== rpoD (DNA-directed RNA polymerase, subunit D) in Methanococcus maripaludis ==

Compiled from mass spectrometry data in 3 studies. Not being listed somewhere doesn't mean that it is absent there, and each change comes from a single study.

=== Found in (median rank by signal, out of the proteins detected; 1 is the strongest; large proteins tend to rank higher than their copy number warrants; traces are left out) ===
* cultured cells: rank 200 of 730 (3 studies, 160 to 240)
* cultured cells (Methanococcus maripaludis with Desulfovibrio vulgaris): rank 520 of 3000 (1 study)

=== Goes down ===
* HR2 coculture sample 1000 vs ancestral coculture — syntrophic coculture of Methanococcus maripaludis and Desulfovibrio vulgaris — 1.9x (n=5)